# Zea mays LOC100282167 Fibrillarin-2 [A0A804NW83]

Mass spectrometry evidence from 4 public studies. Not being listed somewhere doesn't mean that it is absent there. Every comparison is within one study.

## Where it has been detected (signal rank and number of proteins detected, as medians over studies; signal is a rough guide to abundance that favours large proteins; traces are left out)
• root | rank 1100 of 3100 (2 studies, 240 to 2100)
• embryo | rank 1100 of 1700 (1 study)

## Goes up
• callus induced in culture from mature zygotic embryos of maize Tuxpeño VS-535 vs mature zygotic embryos of maize Tuxpeño VS-535; callus induced from mature embryo (one month) vs mature embryo: quantified only in Callus from mature (n=3)
• leaves of popcorn maize seedlings of the osmotic-tolerant inbred line 1824-2; PEG osmotic stress vs control in tolerant line: 3.1x (n=3)
• leaves of popcorn maize seedlings of the osmotic-sensitive inbred line 1877-3; PEG osmotic stress vs control in sensitive line: 9.2x (n=3)